Olfactory receptor 14J1 (OR14J1) in Homo sapiens

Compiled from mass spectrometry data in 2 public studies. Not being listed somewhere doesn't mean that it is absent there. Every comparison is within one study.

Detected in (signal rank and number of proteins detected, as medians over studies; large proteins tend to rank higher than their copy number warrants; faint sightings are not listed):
Jurkat cells  #5100 of 7500 (1 study)
MCF7 cells  #5500 of 7800 (1 study)

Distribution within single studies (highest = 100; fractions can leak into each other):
Jurkat cells 100, MCF7 cells 48

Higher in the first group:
enlarged cells vs contact-inhibited cells, both in palbociclib for 6 days — human RPE1 cells arrested in G1 with palbociclib — 1.4x (n=3)